KARS – Lysine--tRNA ligase in Gallus gallus

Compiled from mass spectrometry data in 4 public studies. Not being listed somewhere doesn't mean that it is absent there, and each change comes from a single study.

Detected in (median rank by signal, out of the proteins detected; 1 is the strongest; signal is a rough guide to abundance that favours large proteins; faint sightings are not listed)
bursa of Fabricius (Gallus gallus with Reticuloendotheliosis virus)	#190 of 5600 (1 study)
DT40 cells	#300 of 6100 (1 study)
skeletal muscle	#200 of 1000 (1 study)
midbrain	#670 of 5800 (1 study)
liver	#460 of 1200 (1 study)